## Anxa7 Annexin in Rattus norvegicus [Q6IRJ7]

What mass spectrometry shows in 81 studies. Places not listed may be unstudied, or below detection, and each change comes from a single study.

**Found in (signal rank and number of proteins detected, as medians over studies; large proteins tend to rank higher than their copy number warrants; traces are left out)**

- NR8383 cells [no. 280 of 6000 (1 study)]
- cultured neuronal cells [no. 340 of 6300 (1 study)]
- PC12 cells [no. 290 of 3700 (2 studies, 170 to 410)]
- intestinal fluid [no. 170 of 480 (1 study)]
- glomerulus [no. 610 of 6200 (1 study)]
- INS-1E cells [no. 650 of 6300 (2 studies, 570 to 740)]
- prostate [no. 560 of 3900 (1 study)]
- trigeminal ganglion [no. 700 of 4800 (1 study)]
- lung [no. 910 of 7600 (2 studies, 880 to 930)]
- cardiac fibroblasts [no. 580 of 2800 (1 study)]
- nucleus accumbens [no. 850 of 5900 (2 studies, 650 to 1100)]
- cardiomyocytes [no. 750 of 4000 (3 studies, 660 to 1300)]
- biotube graft [no. 480 of 1600 (1 study)]
- kidney tubules [no. 950 of 5900 (1 study)]
- bronchoalveolar lavage fluid [no. 410 of 1100 (1 study)]
- medial amygdala [no. 840 of 4500 (1 study)]
- medial prefrontal cortex [no. 850 of 4500 (1 study)]
- colon [no. 540 of 1800 (1 study)]
- heart primordium [no. 1100 of 7200 (1 study)]
- liver microtissues [no. 380 of 880 (1 study)]
- primitive heart tube [no. 1100 of 7100 (1 study)]
- INS-1 cells [no. 950 of 5000 (1 study)]
- astrocytes [no. 830 of 3700 (1 study)]
- neurointermediate lobe of pituitary [no. 1200 of 7400 (2 studies, 1200 to 1300)]
- cerebellar white matter [no. 1000 of 4900 (1 study)]
- right atrium [no. 1200 of 5700 (1 study)]
- left atrium [no. 1200 of 5600 (1 study)]
- kidney [no. 1300 of 6200 (4 studies, 950 to 1500)]
- cardiomyocyte-neuron co-culture [no. 830 of 2500 (1 study)]
- submandibular gland [no. 1200 of 4700 (1 study)]
- hippocampus [no. 1100 of 4200 (10 studies, middle half 960 to 1300)]
- bone marrow mesenchymal stromal cells [no. 1500 of 7300 (1 study)]
- oligodendrocyte precursor cells [no. 1000 of 3400 (1 study)]
- right ventricle [no. 1300 of 5300 (1 study)]
- cerebellum molecular layer [no. 1400 of 5100 (1 study)]
- heart [no. 1300 of 4500 (6 studies, 990 to 1900)]
- blood [no. 740 of 1400 (1 study)]
- visual cortex [no. 890 of 1900 (1 study)]
- neocortex [no. 1200 of 3300 (1 study)]
- left ventricle [no. 1600 of 5400 (1 study)]
- brain [no. 1200 of 3300 (5 studies, 580 to 1700)]
- RCS cells [no. 1300 of 3400 (1 study)]
- frontal cortex [no. 1900 of 5800 (2 studies, 1100 to 2700)]
- ovary [no. 1200 of 2400 (1 study)]
- heart left ventricle [no. 1500 of 3300 (4 studies, 910 to 1700)]
- thymus [no. 1600 of 3800 (1 study)]
- spinal cord [no. 2100 of 6700 (2 studies, 2000 to 2200)]
- testis [no. 1800 of 4400 (2 studies, 1300 to 2200)]
- cochlea [no. 1200 of 2000 (1 study)]
- R28 cells [no. 1800 of 4200 (1 study)]
- primary hepatocytes [no. 1300 of 2200 (1 study)]
- cerebral cortex [no. 1800 of 3900 (1 study)]
- skeletal muscle [no. 1700 of 3400 (1 study)]
- liver [no. 1900 of 3800 (6 studies, 1500 to 2800)]
- cortical neurons [no. 2100 of 4700 (1 study)]
- Sertoli cells [no. 2200 of 4400 (1 study)]
- atrial cardiomyocytes [no. 2400 of 4400 (1 study)]

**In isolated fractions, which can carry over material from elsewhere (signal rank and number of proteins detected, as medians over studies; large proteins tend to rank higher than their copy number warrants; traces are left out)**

- INS-1E cells, cytoplasm [no. 360 of 6800 (1 study)]
- hippocampus, synaptosomes [no. 590 of 2100 (1 study)]

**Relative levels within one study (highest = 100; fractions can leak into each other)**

- lung 100, kidney 72, skeletal muscle 43, testis 32
- fractions of INS-1E cells: cytoplasm 100, whole 35, nucleus 2, membranes 1

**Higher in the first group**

- 3 days of differentiation vs undifferentiated myoblasts [membrane-enriched fraction of rat L6 myoblast cell line differentiated into myotubes]: 1.6-fold (n=3)
- 7-day myotubes vs undifferentiated myoblasts [membrane-enriched fraction of rat L6 myoblast cell line differentiated into myotubes]: 1.9-fold (n=3)
- Tbx18 transduction vs GFP transduction [neonatal rat ventricular myocytes in culture]: 1.5-fold (n=5)

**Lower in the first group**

- 3 h after oleic acid vs before treatment [lung tissue of rats]: 1.7-fold (n=3)

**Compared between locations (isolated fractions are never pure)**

- brain vs liver [Rattus norvegicus]: 1.6-fold higher (n=3)
- defect callus with scaffold vs contralateral bone, diabetic rats, 21 days [femoral bone tissue of rats]: 1.3-fold lower (n=4)
- cytoplasm vs total lysate [Rattus norvegicus INS-1E cells]: 2.2-fold higher (n=3)
- membrane fraction vs total lysate [Rattus norvegicus INS-1E cells]: 30-fold lower (n=3)
- nucleus vs total lysate [Rattus norvegicus INS-1E cells]: 14-fold lower (n=3)
- kidney vs liver [Rattus norvegicus]: 1.5-fold higher (n=3)
- leg muscle vs kidney [Rattus norvegicus]: 1.6-fold lower (n=4)
- testis vs kidney [Rattus norvegicus]: 2.2-fold lower (n=4)